== Oncorhynchus mykiss NP_001117746.1 – vitelline envelope protein gamma precursor ==

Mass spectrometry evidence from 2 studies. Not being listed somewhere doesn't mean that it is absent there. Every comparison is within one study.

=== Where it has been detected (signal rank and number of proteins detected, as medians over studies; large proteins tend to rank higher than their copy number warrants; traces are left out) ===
coelomic fluid	#23 of 430 (1 study)
alevin	#450 of 2300 (1 study)

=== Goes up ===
whole-body alevins of rainbow trout; 17α-ethinylestradiol (higher level) vs DMSO solvent control: 2.1x (n=3)